## TIF35 (Eukaryotic translation initiation factor 3 subunit G), Rhodotorula toruloides [M7X7Y2]

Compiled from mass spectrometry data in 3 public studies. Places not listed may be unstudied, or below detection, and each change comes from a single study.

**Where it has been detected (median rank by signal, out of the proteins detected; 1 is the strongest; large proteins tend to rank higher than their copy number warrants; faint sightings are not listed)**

- cultured cells | #570 of 2800 (3 studies, 420 to 740)

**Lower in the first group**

- 120 h stationary phase vs 48 h exponential phase [Rhodotorula toruloides cells grown on xylose in batch bioreactors]: 2x (n=3)
- 168 h late stationary phase vs 48 h exponential phase [Rhodotorula toruloides cells grown on xylose in batch bioreactors]: 1.9x (n=3)